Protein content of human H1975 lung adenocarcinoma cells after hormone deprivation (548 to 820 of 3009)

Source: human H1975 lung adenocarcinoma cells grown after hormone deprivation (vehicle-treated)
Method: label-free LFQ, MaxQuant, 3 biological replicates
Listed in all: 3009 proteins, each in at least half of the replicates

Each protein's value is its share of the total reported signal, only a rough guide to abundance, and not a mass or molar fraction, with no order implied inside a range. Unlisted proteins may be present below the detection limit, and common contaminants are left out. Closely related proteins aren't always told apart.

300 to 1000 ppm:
AARS1 Alanine--tRNA ligase, cytoplasmic [P49588]
ACTR2 Actin-related protein 2 [P61160]
ACTR3 Actin-related protein 3 [P61158]
ADRM1 Proteasomal ubiquitin receptor ADRM1 [Q16186]
AIFM1 Apoptosis-inducing factor 1, mitochondrial [O95831]
AK1 Adenylate kinase isoenzyme 1 [P00568]
ANP32E Acidic leucine-rich nuclear phosphoprotein 32 family member E [Q9BTT0]
APMAP Adipocyte plasma membrane-associated protein [Q9HDC9]
ARCN1 Coatomer subunit delta [P48444]
ARF5 ADP-ribosylation factor 5 [P84085]
ARPC1B Actin-related protein 2/3 complex subunit 1B [O15143]
ARPC5 Actin-related protein 2/3 complex subunit 5 [O15511]
ARPC5L Actin-related protein 2/3 complex subunit 5-like protein [Q9BPX5]
ATIC Bifunctional purine biosynthesis protein ATIC [P31939]
ATOX1 Copper transport protein ATOX1 [O00244]
ATP5PF ATP synthase peripheral stalk subunit F6, mitochondrial [P18859]
BZW2 eIF5-mimic protein 1 [Q9Y6E2]
CAB39 Calcium-binding protein 39 [Q9Y376]
CAST Calpastatin [P20810]
CAVIN3 Caveolae-associated protein 3 [Q969G5]
CLTA Clathrin light chain A [P09496]
CNDP2 Cytosolic non-specific dipeptidase [Q96KP4]
CNN3 Calponin-3 [Q15417]
CRABP2 Cellular retinoic acid-binding protein 2 [P29373]
CSNK2B Casein kinase II subunit beta [P67870]
CTNNB1 Catenin beta-1 [P35222]
CTNND1 Catenin delta-1 [O60716]
DDX17 Probable ATP-dependent RNA helicase DDX17 [Q92841]
DECR1 2,4-dienoyl-CoA reductase [(3E)-enoyl-CoA-producing], mitochondrial [Q16698]
DLST Dihydrolipoyllysine-residue succinyltransferase component of 2-oxoglutarate dehydrogenase complex, mitochondrial [P36957]
DNAJC8 DnaJ homolog subfamily C member 8 [O75937]
DSG2 Desmoglein-2 [Q14126]
DYNC1I2 Cytoplasmic dynein 1 intermediate chain 2 [Q13409]
ECHS1 Enoyl-CoA hydratase, mitochondrial [P30084]
EIF3A Eukaryotic translation initiation factor 3 subunit A [Q14152]
FBL rRNA 2'-O-methyltransferase fibrillarin [P22087]
FEN1 Flap endonuclease 1 [P39748]
FKBP3 Peptidyl-prolyl cis-trans isomerase FKBP3 [Q00688]
GARS1 Glycine--tRNA ligase [P41250]
GCSH Glycine cleavage system H protein, mitochondrial [P23434]
GLO1 Lactoylglutathione lyase [Q04760]
GNAI2 Guanine nucleotide-binding protein G(i) subunit alpha-2 [P04899]
GNB1 Guanine nucleotide-binding protein G(I)/G(S)/G(T) subunit beta-1 [P62873]
H1-0 Histone H1.0 [P07305]
HADHA Trifunctional enzyme subunit alpha, mitochondrial [P40939]
HDLBP Vigilin [Q00341]
HLA-B HLA class I histocompatibility antigen, B alpha chain [P01889]
HM13 Signal peptide peptidase [Q8TCT9]
HMOX2 Heme oxygenase 2 [P30519]
HNRNPDL Heterogeneous nuclear ribonucleoprotein D-like [O14979]
HPCAL1/HPCA Hippocalcin-like protein 1 [P37235]
HSPB6 Heat shock protein beta-6 [O14558]
HYOU1 Hypoxia up-regulated protein 1 [Q9Y4L1]
IPO7 Importin-7 [O95373]
KGD4 Alpha-ketoglutarate dehydrogenase component 4 [P82909]
KPNA4 Importin subunit alpha-3 [O00629]
KTN1 Kinectin [Q86UP2]
LUC7L2 Putative RNA-binding protein Luc7-like 2 [Q9Y383]
MANF Mesencephalic astrocyte-derived neurotrophic factor [P55145]
MYH10 Myosin-10 [P35580]
NDUFS6 NADH dehydrogenase [ubiquinone] iron-sulfur protein 6, mitochondrial [O75380]
NHERF1 Na(+)/H(+) exchange regulatory cofactor NHE-RF1 [O14745]
NOP58 Nucleolar protein 58 [Q9Y2X3]
NPEPPS Puromycin-sensitive aminopeptidase [P55786]
OAT Ornithine aminotransferase, mitochondrial [P04181]
PAK2 Serine/threonine-protein kinase PAK 2 [Q13177]
PCMT1 Protein-L-isoaspartate(D-aspartate) O-methyltransferase [P22061]
PDAP1 28 kDa heat- and acid-stable phosphoprotein [Q13442]
PDLIM7 PDZ and LIM domain protein 7 [Q9NR12]
PFDN2 Prefoldin subunit 2 [Q9UHV9]
PGRMC1 Membrane-associated progesterone receptor component 1 [O00264]
PPP1CA Serine/threonine-protein phosphatase PP1-alpha catalytic subunit [P62136]
PPP2CB/PPP2CA Serine/threonine-protein phosphatase 2A catalytic subunit beta isoform [P62714]
PRDX5 Peroxiredoxin-5, mitochondrial [P30044]
PRKDC DNA-dependent protein kinase catalytic subunit [P78527]
PSMA7 Proteasome subunit alpha type-7 [O14818]
PSMB4 Proteasome subunit beta type-4 [P28070]
PSMD1 26S proteasome non-ATPase regulatory subunit 1 [Q99460]
PYM1 Partner of Y14 and mago [Q9BRP8]
RAB11B/RAB11A Ras-related protein Rab-11B [Q15907]
RAB14 Ras-related protein Rab-14 [P61106]
RALB Ras-related protein Ral-B [P11234]
RAP1B/RAP1BL Ras-related protein Rap-1b [P61224]
RHOC Rho-related GTP-binding protein RhoC [P08134]
RNPEP Aminopeptidase B [Q9H4A4]
RPL18A Large ribosomal subunit protein eL20 [Q02543]
RPL35A Large ribosomal subunit protein eL33 [P18077]
RPS16 Small ribosomal subunit protein uS9 [P62249]
SDC1 Syndecan-1 [P18827]
SDHA Succinate dehydrogenase [ubiquinone] flavoprotein subunit, mitochondrial [P31040]
SEC13 Protein SEC13 homolog [P55735]
SEPTIN2 Septin-2 [Q15019]
SEPTIN7 Septin-7 [Q16181]
SEPTIN9 Septin-9 [Q9UHD8]
SF3A1 Splicing factor 3A subunit 1 [Q15459]
SKP1 S-phase kinase-associated protein 1 [P63208]
SLC7A5 Large neutral amino acids transporter small subunit 1 [Q01650]
SMS Spermine synthase [P52788]
SRSF6 Serine/arginine-rich splicing factor 6 [Q13247]
SSRP1 FACT complex subunit SSRP1 [Q08945]
STRAP Serine-threonine kinase receptor-associated protein [Q9Y3F4]
STUB1 E3 ubiquitin-protein ligase CHIP [Q9UNE7]
SUMO1 Small ubiquitin-related modifier 1 [P63165]
TAF15 TATA-binding protein-associated factor 2N [Q92804]
TALDO1 Transaldolase [P37837]
TIMM44 Mitochondrial import inner membrane translocase subunit TIM44 [O43615]
TMED9 Transmembrane emp24 domain-containing protein 9 [Q9BVK6]
TOMM70 Mitochondrial import receptor subunit TOM70 [O94826]
TUBA1A/TUBA3D/TUBA3C Tubulin alpha-1A chain [Q71U36]
TXN2 Thioredoxin, mitochondrial [Q99757]
U2SURP U2 snRNP-associated SURP motif-containing protein [O15042]
UBE2N/UBE2NL Ubiquitin-conjugating enzyme E2 N [P61088]
UGDH UDP-glucose 6-dehydrogenase [O60701]
UQCRC1 Cytochrome b-c1 complex subunit 1, mitochondrial [P31930]
VAPB Vesicle-associated membrane protein-associated protein B/C [O95292]

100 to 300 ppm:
ACAT1 Acetyl-CoA acetyltransferase, mitochondrial [P24752]
AIP AH receptor-interacting protein [O00170]
AKR1A1 Aldo-keto reductase family 1 member A1 [P14550]
ALDH18A1 Delta-1-pyrroline-5-carboxylate synthase [P54886]
ANXA3 Annexin A3 [P12429]
APRT Adenine phosphoribosyltransferase [P07741]
ARHGDIA Rho GDP-dissociation inhibitor 1 [P52565]
ARL8B ADP-ribosylation factor-like protein 8B [Q9NVJ2]
ATP2A2 Sarcoplasmic/endoplasmic reticulum calcium ATPase 2 [P16615]
ATP5F1C ATP synthase F(1) complex subunit gamma, mitochondrial [P36542]
BAG2 BAG family molecular chaperone regulator 2 [O95816]
BAG3 BAG family molecular chaperone regulator 3 [O95817]
BCLAF1 Bcl-2-associated transcription factor 1 [Q9NYF8]
BUB3 Mitotic checkpoint protein BUB3 [O43684]
CAPN2 Calpain-2 catalytic subunit [P17655]
CAPZA1 F-actin-capping protein subunit alpha-1 [P52907]
CBR1 Carbonyl reductase [NADPH] 1 [P16152]
CBX1 Chromobox protein homolog 1 [P83916]
CCDC6 Coiled-coil domain-containing protein 6 [Q16204]
CD9 CD9 antigen [P21926]
CHORDC1 Cysteine and histidine-rich domain-containing protein 1 [Q9UHD1]
CHTOP Chromatin target of PRMT1 protein [Q9Y3Y2]
CLIC4 Chloride intracellular channel protein 4 [Q9Y696]
CLTB Clathrin light chain B [P09497]
COMT Catechol O-methyltransferase [P21964]
COPB1 Coatomer subunit beta [P53618]
CPNE3 Copine-3 [O75131]
CSNK2A1/CSNK2A3 Casein kinase II subunit alpha [P68400]
CSTF2 Cleavage stimulation factor subunit 2 [P33240]
CT45A2/CT45A9/CT45A8/… Cancer/testis antigen family 45 member A2 [Q5DJT8]
CYB5R3 NADH-cytochrome b5 reductase 3 [P00387]
DAZAP1 DAZ-associated protein 1 [Q96EP5]
DBNL Drebrin-like protein [Q9UJU6]
DCTN2 Dynactin subunit 2 [Q13561]
DDT/DDTL D-dopachrome decarboxylase [P30046]
DDX46 Probable ATP-dependent RNA helicase DDX46 [Q7L014]
DNAJA1 DnaJ homolog subfamily A member 1 [P31689]
DNAJB11 DnaJ homolog subfamily B member 11 [Q9UBS4]
DOCK10 Dedicator of cytokinesis protein 10 [Q96BY6]
DPY30 Protein dpy-30 homolog [Q9C005]
DUT Deoxyuridine 5'-triphosphate nucleotidohydrolase, mitochondrial [P33316]
DYNLL2 Dynein light chain 2, cytoplasmic [Q96FJ2]
DYNLRB1/DYNLRB2 Dynein light chain roadblock-type 1 [Q9NP97]
EDF1 Endothelial differentiation-related factor 1 [O60869]
EHD2 EH domain-containing protein 2 [Q9NZN4]
EIF2S2 Eukaryotic translation initiation factor 2 subunit 2 [P20042]
EIF3G Eukaryotic translation initiation factor 3 subunit G [O75821]
EIF3M Eukaryotic translation initiation factor 3 subunit M [Q7L2H7]
ENAH Protein enabled homolog [Q8N8S7]
ERP44 Endoplasmic reticulum resident protein 44 [Q9BS26]
ETFA Electron transfer flavoprotein subunit alpha, mitochondrial [P13804]
ETFB Electron transfer flavoprotein subunit beta [P38117]
FAM162A Protein FAM162A [Q96A26]
FAM3C Protein FAM3C [Q92520]
GART Trifunctional purine biosynthetic protein adenosine-3 [P22102]
GMPS GMP synthase [glutamine-hydrolyzing] [P49915]
GRN Progranulin [P28799]
GRSF1 G-rich sequence factor 1 [Q12849]
GSTK1 Glutathione S-transferase kappa 1 [Q9Y2Q3]
GSTO1 Glutathione S-transferase omega-1 [P78417]
H1-10 Histone H1.10 [Q92522]
HPRT1 Hypoxanthine-guanine phosphoribosyltransferase [P00492]
HSD17B10 3-hydroxyacyl-CoA dehydrogenase type-2 [Q99714]
HSPH1 Heat shock protein 105 kDa [Q92598]
HYPK Huntingtin-interacting protein K [Q9NX55]
IDH2 Isocitrate dehydrogenase [NADP], mitochondrial [P48735]
IDH3A Isocitrate dehydrogenase [NAD] subunit alpha, mitochondrial [P50213]
ITGA3 Integrin alpha-3 [P26006]
ITGA5 Integrin alpha-5 [P08648]
JUP Junction plakoglobin [P14923]
KPNA2 Importin subunit alpha-1 [P52292]
LETM1 Mitochondrial proton/calcium exchanger protein [O95202]
LYAR Cell growth-regulating nucleolar protein [Q9NX58]
MAPRE1 Microtubule-associated protein RP/EB family member 1 [Q15691]
MBOAT7 Membrane-bound acylglycerophosphatidylinositol O-acyltransferase MBOAT7 [Q96N66]
MCM5 DNA replication licensing factor MCM5 [P33992]
MCM6 DNA replication licensing factor MCM6 [Q14566]
MDH1 Malate dehydrogenase, cytoplasmic [P40925]
MIX23 Protein MIX23 [Q4VC31]
MRPL13 Large ribosomal subunit protein uL13m [Q9BYD1]
MTDH Protein LYRIC [Q86UE4]
NANS N-acetylneuraminate-9-phosphate synthase [Q9NR45]
NCEH1 Neutral cholesterol ester hydrolase 1 [Q6PIU2]
NDUFB10 NADH dehydrogenase [ubiquinone] 1 beta subcomplex subunit 10 [O96000]
NHP2 H/ACA ribonucleoprotein complex subunit 2 [Q9NX24]
NMES1 Normal mucosa of esophagus-specific gene 1 protein [Q9C002]
NOP56 Nucleolar protein 56 [O00567]
NPM3 Nucleoplasmin-3 [O75607]
NT5E 5'-nucleotidase [P21589]
NUMA1 Nuclear mitotic apparatus protein 1 [Q14980]
NUP93 Nuclear pore complex protein Nup93 [Q8N1F7]
OCIAD2 OCIA domain-containing protein 2 [Q56VL3]
OTUB1 Ubiquitin thioesterase OTUB1 [Q96FW1]
PABPN1 Polyadenylate-binding protein 2 [Q86U42]
PAICS Bifunctional phosphoribosylaminoimidazole carboxylase/phosphoribosylaminoimidazole succinocarboxamide synthetase [P22234]
PDCD5 Programmed cell death protein 5 [O14737]
PDLIM5 PDZ and LIM domain protein 5 [Q96HC4]
PES1 Pescadillo homolog [O00541]
PFKP ATP-dependent 6-phosphofructokinase, platelet type [Q01813]
PNP Purine nucleoside phosphorylase [P00491]
PRMT1 Protein arginine N-methyltransferase 1 [Q99873]
PSMA3 Proteasome subunit alpha type-3 [P25788]
PSMB1 Proteasome subunit beta type-1 [P20618]
PSMB5 Proteasome subunit beta type-5 [P28074]
PSMB7 Proteasome subunit beta type-7 [Q99436]
PSMC3 26S proteasome regulatory subunit 6A [P17980]
PSMD6 26S proteasome non-ATPase regulatory subunit 6 [Q15008]
PSMD7 26S proteasome non-ATPase regulatory subunit 7 [P51665]
PSME2 Proteasome activator complex subunit 2 [Q9UL46]
PSME3 Proteasome activator complex subunit 3 [P61289]
PVR Poliovirus receptor [P15151]
PYGL Glycogen phosphorylase, liver form [P06737]
RAB11FIP1 Rab11 family-interacting protein 1 [Q6WKZ4]
RANGAP1 Ran GTPase-activating protein 1 [P46060]
RARS1 Arginine--tRNA ligase, cytoplasmic [P54136]
RBM25 RNA-binding protein 25 [P49756]
RCC2 Protein RCC2 [Q9P258]
RNH1 Ribonuclease inhibitor [P13489]
RPL24 Large ribosomal subunit protein eL24 [P83731]
RPL34 Large ribosomal subunit protein eL34 [P49207]
SAFB Scaffold attachment factor B1 [Q15424]
SERPINB1 Leukocyte elastase inhibitor [P30740]
SF3A3 Splicing factor 3A subunit 3 [Q12874]
SH3KBP1 SH3 domain-containing kinase-binding protein 1 [Q96B97]
SNRNP200 U5 small nuclear ribonucleoprotein 200 kDa helicase [O75643]
SNRNP70 U1 small nuclear ribonucleoprotein 70 kDa [P08621]
SNRPA U1 small nuclear ribonucleoprotein A [P09012]
SNRPD1 Small nuclear ribonucleoprotein Sm D1 [P62314]
SNRPD3 Small nuclear ribonucleoprotein Sm D3 [P62318]
SNRPE Small nuclear ribonucleoprotein E [P62304]
SNRPF Small nuclear ribonucleoprotein F [P62306]
SPATS2L SPATS2-like protein [Q9NUQ6]
SQSTM1 Sequestosome-1 [Q13501]
SRP14 Signal recognition particle 14 kDa protein [P37108]
SRPRB Signal recognition particle receptor subunit beta [Q9Y5M8]
SRSF9 Serine/arginine-rich splicing factor 9 [Q13242]
SUPT16H FACT complex subunit SPT16 [Q9Y5B9]
TARDBP TAR DNA-binding protein 43 [Q13148]
TCOF1 Treacle protein [Q13428]
TECR Very-long-chain enoyl-CoA reductase [Q9NZ01]
TFAM Transcription factor A, mitochondrial [Q00059]
THRAP3 Thyroid hormone receptor-associated protein 3 [Q9Y2W1]
TJP1 Tight junction protein 1 [Q07157]
TMPO Lamina-associated polypeptide 2, isoform alpha [P42166]
TNPO1 Transportin-1 [Q92973]
TOP1 DNA topoisomerase 1 [P11387]
TPD52 Tumor protein D52 [P55327]
TPR Nucleoprotein TPR [P12270]
TRIP6 Thyroid receptor-interacting protein 6 [Q15654]
TSFM Elongation factor Ts, mitochondrial [P43897]
TTLL12 Tubulin--tyrosine ligase-like protein 12 [Q14166]
TUBB2B Tubulin beta-2B chain [Q9BVA1]
TXNDC17 Thioredoxin domain-containing protein 17 [Q9BRA2]
TXNRD1 Thioredoxin reductase 1, cytoplasmic [Q16881]
UBQLN1 Ubiquilin-1 [Q9UMX0]
VAPA Vesicle-associated membrane protein-associated protein A [Q9P0L0]
XPO1 Exportin-1 [O14980]
ZNF185 Zinc finger protein 185 [O15231]